**Protein content of outer renal cortex tissue fluid from sham-operated male Wistar-Hannover rats (1 to 243 of 1463)**

The outer renal cortex was sampled from sham-operated control rats used alongside the two-kidney, one-clip model of renovascular hypertension. In that model, clipping one renal artery raises renin and blood pressure. Tissue fluid was collected by centrifuging the dissected cortex through a nylon mesh, and seven abundant plasma proteins were depleted by immunoaffinity before label-free LC-MS/MS.

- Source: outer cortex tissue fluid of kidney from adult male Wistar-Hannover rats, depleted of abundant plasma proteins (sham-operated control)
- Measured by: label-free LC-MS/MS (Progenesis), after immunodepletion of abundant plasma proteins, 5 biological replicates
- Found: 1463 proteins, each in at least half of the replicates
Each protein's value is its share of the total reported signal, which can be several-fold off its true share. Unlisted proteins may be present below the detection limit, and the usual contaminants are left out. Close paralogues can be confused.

| Gene | Protein | Share (%) |
| --- | --- | --- |
| Hao2 | 2-Hydroxyacid oxidase 2 | 4.1 |
| Aldob | Fructose-bisphosphate aldolase (EC 4.1.2.13) | 3.4 |
| Akr1a1 | Aldo-keto reductase family 1 member A1 | 2.7 |
| Rida | 2-iminobutanoate/2-iminopropanoate deaminase | 2.7 |
| Eno1 | Alpha-enolase | 2.6 |
| Mdh2 | Malate dehydrogenase, mitochondrial | 1.9 |
| Mdh1 | Malate dehydrogenase, cytoplasmic | 1.6 |
| Fbp1 | Fructose-1,6-bisphosphatase 1 | 1.5 |
| Gsta3 | Glutathione S-transferase alpha-3 | 1.2 |
| Gatm | Glycine amidinotransferase, mitochondrial | 1.1 |
| Aco2 | Aconitate hydratase, mitochondrial | 1 |
| Cat | Catalase | 1 |
| Tpi1 | Triosephosphate isomerase | 1 |
| Glud1 | Glutamate dehydrogenase 1, mitochondrial | 1 |
| Aldh7a1 | Alpha-aminoadipic semialdehyde dehydrogenase | 0.96 |
| Cryz | Quinone oxidoreductase | 0.94 |
| Agxt2 | Alanine--glyoxylate aminotransferase 2, mitochondrial | 0.93 |
| Ass1 | Argininosuccinate synthase | 0.9 |
| P02761 | Major urinary protein | 0.88 |
| Atp5f1b | ATP synthase F(1) complex catalytic subunit beta, mitochondrial | 0.86 |
| Ppia | Peptidyl-prolyl cis-trans isomerase A | 0.84 |
| Hspa8 | Heat shock cognate 71 kDa protein | 0.81 |
| Prdx1 | Peroxiredoxin-1 | 0.78 |
| Aldh1a1 | Aldehyde dehydrogenase 1A1 | 0.75 |
| Gclc | Glutamate--cysteine ligase catalytic subunit | 0.74 |
| Aldh6a1 | Methylmalonate-semialdehyde/malonate-semialdehyde dehydrogenase [acylating], mitochondrial | 0.73 |
| Pebp1 | Phosphatidylethanolamine-binding protein 1 | 0.72 |
| Gpi | Glucose-6-phosphate isomerase | 0.71 |
| Pdzk1 | Na(+)/H(+) exchange regulatory cofactor NHE-RF3 | 0.66 |
| Cpq | Carboxypeptidase Q | 0.65 |
| Pgam1 | Phosphoglycerate mutase 1 | 0.63 |
| Aldh2 | Aldehyde dehydrogenase, mitochondrial (RCG21519, isoform CRA_a) | 0.61 |
| Comt | Catechol O-methyltransferase | 0.61 |
| Nit2 | Omega-amidase NIT2 | 0.58 |
| Q5U2Q3 | Ester hydrolase C11orf54 homolog | 0.55 |
| Tst | Thiosulfate sulfurtransferase | 0.55 |
| Akr7a3 | Aldo-keto reductase family 7 member A3 | 0.54 |
| Sptan1 | Spectrin alpha chain, non-erythrocytic 1 | 0.54 |
| Hadh | Hydroxyacyl-coenzyme A dehydrogenase, mitochondrial | 0.53 |
| Cycs | Cytochrome c, somatic | 0.53 |
| Aldoa | Fructose-bisphosphate aldolase A | 0.51 |
| Dbi | Acyl-CoA-binding protein | 0.51 |
| Selenbp1 | Methanethiol oxidase | 0.49 |
| RGD1564688 | Glyceraldehyde-3-phosphate dehydrogenase (EC 1.2.1.12) | 0.49 |
| Acy1a | Aminoacylase-1A | 0.49 |
| Pgk1 | Phosphoglycerate kinase 1 | 0.48 |
| Aco1 | Cytoplasmic aconitate hydratase (RCG55067) | 0.48 |
| Acsm2 | Acyl-coenzyme A synthetase ACSM2, mitochondrial | 0.48 |
| Got2 | Aspartate aminotransferase, mitochondrial | 0.46 |
| Hspe1 | 10 kDa heat shock protein, mitochondrial | 0.46 |
| Ca2 | Carbonic anhydrase 2 | 0.46 |
| Prdx6 | Peroxiredoxin-6 | 0.46 |
| Prdx5 | Peroxiredoxin-5, mitochondrial | 0.45 |
| Fah | Fumarylacetoacetase | 0.43 |
| Idh1 | Isocitrate dehydrogenase [NADP] cytoplasmic | 0.42 |
| Sptbn1 | Protein Sptbn1 | 0.42 |
| Echs1 | Enoyl-CoA hydratase, mitochondrial | 0.41 |
| Got1 | Aspartate aminotransferase, cytoplasmic | 0.41 |
| Tkfc | Triokinase/FMN cyclase | 0.41 |
| Gdi2 | Rab GDP dissociation inhibitor beta | 0.41 |
| Gpx1 | Glutathione peroxidase 1 | 0.4 |
| Acy3 | N-acyl-aromatic-L-amino acid amidohydrolase (carboxylate-forming) | 0.4 |
| Pter | N-acetyltaurine hydrolase | 0.38 |
| Akr7a2 | Aflatoxin B1 aldehyde reductase member 2 | 0.37 |
| Pck1 | Phosphoenolpyruvate carboxykinase, cytosolic [GTP] | 0.37 |
| Cryl1 | Lambda-crystallin homolog | 0.37 |
| Hsp90ab1 | Heat shock protein HSP 90-beta | 0.37 |
| Gsta1 | Glutathione S-transferase alpha-1 | 0.36 |
| Khk | Ketohexokinase | 0.35 |
| Ctsa | Protective protein for beta-galactosidase (Protein Ctsa) | 0.35 |
| Ddah1 | N(G),N(G)-dimethylarginine dimethylaminohydrolase 1 | 0.35 |
| Aldh9a1 | 4-trimethylaminobutyraldehyde dehydrogenase | 0.35 |
| Dld | Dihydrolipoyl dehydrogenase, mitochondrial | 0.34 |
| Aldh8a1 | Protein Aldh8a1 | 0.33 |
| Hspa9 | Stress-70 protein, mitochondrial | 0.33 |
| Iah1 | Isoamyl acetate-hydrolyzing esterase 1 homolog | 0.32 |
| Gstp1 | Glutathione S-transferase P | 0.32 |
| Ctsb | Cathepsin B | 0.32 |
| Gm2a | GM2 ganglioside activator (GM2 ganglioside activator protein) (Protein Gm2a) | 0.32 |
| Ywhaz | 14-3-3 protein zeta/delta | 0.32 |
| Hpd | 4-hydroxyphenylpyruvate dioxygenase | 0.31 |
| Hykk | Protein Agphd1 (Similar to RIKEN cDNA C630028N24 gene (Predicted), isoform CRA_b) | 0.29 |
| Cltc | Clathrin heavy chain 1 | 0.28 |
| Glyat | Glycine N-acyltransferase | 0.28 |
| Pnp | Purine nucleoside phosphorylase | 0.28 |
| Decr1 | 2,4-dienoyl-CoA reductase [(3E)-enoyl-CoA-producing], mitochondrial | 0.27 |
| Aldh4a1 | Delta-1-pyrroline-5-carboxylate dehydrogenase, mitochondrial | 0.27 |
| Sod2 | Superoxide dismutase [Mn], mitochondrial | 0.27 |
| Ctsh | Pro-cathepsin H | 0.26 |
| Aadat | Kynurenine/alpha-aminoadipate aminotransferase, mitochondrial | 0.26 |
| Pfn1 | Profilin-1 | 0.26 |
| Dao | D-amino-acid oxidase | 0.26 |
| Cndp2 | Cytosolic non-specific dipeptidase | 0.26 |
| Ywhae | 14-3-3 protein epsilon | 0.25 |
| Ak2 | Adenylate kinase 2, mitochondrial | 0.25 |
| Galm | Galactose mutarotase | 0.24 |
| Nit1 | Deaminated glutathione amidase | 0.24 |
| Eci1 | Enoyl-CoA delta isomerase 1, mitochondrial | 0.24 |
| Park7 | Parkinson disease protein 7 homolog | 0.24 |
| Ces1f | Liver carboxylesterase 1F | 0.24 |
| Tkt | Transketolase | 0.24 |
| Actn4 | Alpha-actinin-4 | 0.23 |
| Txn | Thioredoxin | 0.23 |
| Qdpr | Dihydropteridine reductase | 0.23 |
| Abhd14b | Putative protein-lysine deacylase ABHD14B | 0.22 |
| Fh | Fumarate hydratase, mitochondrial | 0.22 |
| Ak4 | Adenylate kinase 4, mitochondrial | 0.22 |
| Ldhb | L-lactate dehydrogenase B chain | 0.22 |
| Eef2 | Elongation factor 2 | 0.22 |
| Hgd | Protein Hgd (RCG52860, isoform CRA_b) | 0.21 |
| Ethe1 | Ethylmalonic encephalopathy 1 (Ethylmalonic encephalopathy 1 (Predicted)) (Protein Ethe1) | 0.21 |
| Hsp90aa1 | Heat shock protein HSP 90-alpha | 0.21 |
| Oxct1 | Succinyl-CoA:3-ketoacid coenzyme A transferase 1, mitochondrial | 0.21 |
| Ahcy | Adenosylhomocysteinase | 0.2 |
| Scpep1 | Retinoid-inducible serine carboxypeptidase | 0.2 |
| Eef1a1/Eef1a2 | Elongation factor 1-alpha 1 | 0.2 |
| Haao | 3-hydroxyanthranilate 3,4-dioxygenase | 0.2 |
| Nme2 | Nucleoside diphosphate kinase B | 0.2 |
| Grhpr | Grhpr protein (Protein Grhpr) (RCG54768, isoform CRA_a) | 0.2 |
| Acadl | Long-chain specific acyl-CoA dehydrogenase, mitochondrial | 0.2 |
| Cotl1 | Coactosin-like protein | 0.19 |
| Kyat1 | Kynurenine--oxoglutarate transaminase 1 | 0.19 |
| Pah | Phenylalanine-4-hydroxylase | 0.19 |
| Tagln2 | Transgelin-2 | 0.18 |
| Idh2 | Isocitrate dehydrogenase [NADP], mitochondrial | 0.18 |
| Ezr | Ezrin | 0.18 |
| Hibadh | 3-hydroxyisobutyrate dehydrogenase, mitochondrial | 0.18 |
| Sod1 | Superoxide dismutase [Cu-Zn] | 0.18 |
| Oat | Ornithine aminotransferase, mitochondrial | 0.18 |
| Arhgdia | Rho GDP-dissociation inhibitor 1 | 0.18 |
| Aldh1l1 | Cytosolic 10-formyltetrahydrofolate dehydrogenase | 0.17 |
| Hnrnpa2b1 | Heterogeneous nuclear ribonucleoproteins A2/B1 | 0.17 |
| Pdia3 | Protein disulfide-isomerase A3 | 0.17 |
| Mpst | 3-mercaptopyruvate sulfurtransferase | 0.17 |
| Sord | Sorbitol dehydrogenase | 0.16 |
| Acat1 | Acetyl-CoA acetyltransferase, mitochondrial | 0.16 |
| Psat1 | Phosphoserine aminotransferase (EC 2.6.1.52) | 0.16 |
| Pepd | Xaa-Pro dipeptidase | 0.16 |
| Acss1 | Protein Acss1 (RCG37494) | 0.16 |
| Cs | Citrate synthase | 0.15 |
| Gcsh | Glycine cleavage system H protein, mitochondrial | 0.15 |
| Nherf1 | Na(+)/H(+) exchange regulatory cofactor NHE-RF1 | 0.15 |
| Pc | Pyruvate carboxylase, mitochondrial | 0.14 |
| Txndc17 | Protein Txndc17 (Thioredoxin domain containing 17) (Thioredoxin-like 5 (Predicted), isoform CRA_b) | 0.14 |
| Calb1 | Calbindin | 0.14 |
| Gstt2 | Glutathione S-transferase theta-2 | 0.14 |
| Gsta4 | Glutathione S-transferase alpha-4 | 0.14 |
| Ogdh | 2-oxoglutarate dehydrogenase complex component E1 | 0.13 |
| Flnb | Filamin, beta (Predicted) (Protein Flnb) | 0.13 |
| Amacr | Alpha-methylacyl-CoA racemase | 0.13 |
| Gclm | Glutamate--cysteine ligase regulatory subunit | 0.13 |
| Vcp | Transitional endoplasmic reticulum ATPase | 0.13 |
| Lap3 | Cytosol aminopeptidase | 0.13 |
| Ddc | Aromatic-L-amino-acid decarboxylase | 0.13 |
| Uba1 | Ubiquitin-like modifier-activating enzyme 1 | 0.13 |
| Npc2 | Epididymal secretory protein 1 (Niemann-Pick disease, type C2) (Protein Npc2) | 0.13 |
| Vil1 | Protein Vil1 (Vil1 protein) (Villin 1 (Predicted)) | 0.13 |
| Acmsd | 2-amino-3-carboxymuconate-6-semialdehyde decarboxylase | 0.13 |
| Rgn | Regucalcin | 0.12 |
| Hpx | Hemopexin | 0.12 |
| Eif5a | Eukaryotic translation initiation factor 5A-1 | 0.12 |
| Hoga1 | Protein Hoga1 (Similar to RIKEN cDNA 0610010D20 (Predicted)) | 0.12 |
| Wdr1 | WD repeat-containing protein 1 | 0.12 |
| Gpd1 | Glycerol-3-phosphate dehydrogenase [NAD(+)], cytoplasmic | 0.12 |
| C1qbp | Complement component 1 Q subcomponent-binding protein, mitochondrial | 0.12 |
| Vcl | Vinculin | 0.12 |
| Prdx3 | Thioredoxin-dependent peroxide reductase, mitochondrial | 0.12 |
| Hsd17b10 | 3-hydroxyacyl-CoA dehydrogenase type-2 | 0.12 |
| Naprt1 | Nicotinate phosphoribosyltransferase (Nicotinate phosphoribosyltransferase domain containing 1, isoform CRA_c) | 0.12 |
| Hba1 | Hemoglobin subunit alpha-1/2 | 0.12 |
| Sec31a | Protein transport protein Sec31A | 0.12 |
| Atp6v1a | Protein Atp6v1a (RCG52629) | 0.12 |
| Tln1 | Protein Tln1 (RCG55135, isoform CRA_b) | 0.12 |
| Clic1 | Chloride intracellular channel protein 1 | 0.12 |
| Ctsd | Cathepsin D (Cathepsin D, isoform CRA_c) | 0.11 |
| Aspa | Aspartoacylase | 0.11 |
| Sult1c2a | Sulfotransferase 1C2A | 0.11 |
| Abat | 4-aminobutyrate aminotransferase, mitochondrial | 0.11 |
| Ggct | Protein Ggct (RCG52365, isoform CRA_b) | 0.11 |
| Hsd17b4 | Peroxisomal multifunctional enzyme type 2 | 0.11 |
| Ivd | Isovaleryl-CoA dehydrogenase, mitochondrial | 0.11 |
| Etfa | Electron transfer flavoprotein subunit alpha, mitochondrial | 0.11 |
| C3 | Complement C3 (RCG45082) | 0.11 |
| Pgm1 | Phosphoglucomutase 1 (Phosphoglucomutase-1) | 0.11 |
| Miox | Inositol oxygenase | 0.11 |
| Gss | Glutathione synthetase | 0.11 |
| Fahd1 | Oxaloacetate tautomerase FAHD1, mitochondrial | 0.1 |
| Lgmn | Legumain | 0.1 |
| Gsr | Glutathione reductase | 0.1 |
| Glb1 | Beta-galactosidase (EC 3.2.1.23) | 0.1 |
| Adk | Adenosine kinase | 0.1 |
| Hint1 | Adenosine 5'-monophosphoramidase HINT1 | 0.1 |
| Clic4 | Chloride intracellular channel 4, isoform CRA_b (Chloride intracellular channel protein 4) | 0.099 |
| Upb1 | Beta-ureidopropionase | 0.099 |
| Bphl | Biphenyl hydrolase-like (Serine hydrolase) (Protein Bphl) | 0.099 |
| Xylb | Xylulose kinase | 0.098 |
| Esd | S-formylglutathione hydrolase | 0.096 |
| Aprt | Adenine phosphoribosyltransferase | 0.096 |
| Txnrd1 | Thioredoxin reductase 1, cytoplasmic | 0.096 |
| Atp5f1a | ATP synthase F(1) complex subunit alpha, mitochondrial | 0.096 |
| Calm1 | Calmodulin (CaM) | 0.095 |
| Prdx2 | Peroxiredoxin-2 | 0.092 |
| LOC100909412 | Protein LOC100909412 | 0.091 |
| Hspa5 | Endoplasmic reticulum chaperone BiP | 0.09 |
| Slc4a4 | Electrogenic sodium bicarbonate cotransporter 1 | 0.09 |
| Acta1/Acta2/Actg2/… | Actin, alpha skeletal muscle | 0.089 |
| Rbp1 | Retinol-binding protein 1 | 0.089 |
| Ywhaq | 14-3-3 protein theta | 0.086 |
| Gc | Vitamin D-binding protein | 0.086 |
| Pgd | 6-phosphogluconate dehydrogenase, decarboxylating | 0.085 |
| Gsto1 | Glutathione S-transferase omega 1 (Glutathione S-transferase omega 1, isoform CRA_b) (Glutathione S-transferase omega-1) | 0.085 |
| Cfl1 | Cofilin-1 | 0.085 |
| Suox | Sulfite oxidase, mitochondrial | 0.084 |
| Dab2 | Disabled homolog 2 | 0.084 |
| Gdi1 | Rab GDP dissociation inhibitor alpha | 0.084 |
| Alad | Delta-aminolevulinic acid dehydratase | 0.082 |
| Acadvl | Very long-chain specific acyl-CoA dehydrogenase, mitochondrial | 0.082 |
| Fga | Fibrinogen alpha chain | 0.081 |
| Xdh | RCG61833 (Xanthine dehydrogenase/oxidase) | 0.081 |
| Blvra | Biliverdin reductase A | 0.08 |
| Eci3 | Protein Eci3 (Uncharacterized protein) | 0.08 |
| Xpnpep1 | Xaa-Pro aminopeptidase 1 | 0.08 |
| Shmt1 | Serine hydroxymethyltransferase (EC 2.1.2.1) | 0.08 |
| B0BNC9 | Quinone oxidoreductase-like protein 2 | 0.079 |
| Ckb | Creatine kinase B-type | 0.079 |
| Lrp2 | Low-density lipoprotein receptor-related protein 2 | 0.079 |
| Etfb | Electron transfer flavoprotein subunit beta | 0.079 |
| Ppa2 | Protein Ppa2 | 0.078 |
| Cap1 | Adenylyl cyclase-associated protein 1 | 0.078 |
| Sucla2 | Protein Sucla2 | 0.078 |
| Gstm2 | Glutathione S-transferase Mu 2 | 0.077 |
| Thnsl2 | Threonine synthase-like 2 | 0.077 |
| Fabp3 | Fatty acid-binding protein, heart | 0.077 |
| Gpx3 | Glutathione peroxidase 3 | 0.076 |
| Flna | Filamin alpha (Filamin, alpha (Predicted), isoform CRA_a) (Protein Flna) | 0.076 |
| Atp6v1b2 | V-type proton ATPase subunit B, brain isoform | 0.075 |
| Ank3 | Protein Ank3 | 0.074 |
| P4hb | Protein disulfide-isomerase | 0.073 |
| Rpsa | Small ribosomal subunit protein uS2 | 0.072 |
| Hnrnpk | Heterogeneous nuclear ribonucleoprotein K | 0.072 |
| Ywhag | 14-3-3 protein gamma | 0.072 |
| Bdh2 | Dehydrogenase/reductase SDR family member 6 | 0.07 |
| Gsn | Gelsolin | 0.07 |

Enzymes of the proximal tubule lead the ranking, including Hao2, aldolase B, fructose-1,6-bisphosphatase and glycine amidinotransferase, together with mitochondrial enzymes such as Mdh2, Aco2 and ATP synthase beta. Major urinary protein is expected in male rats, whose proximal tubules take up this protein from the filtrate. Abundant plasma proteins were deliberately removed, so their levels here understate those in the tissue.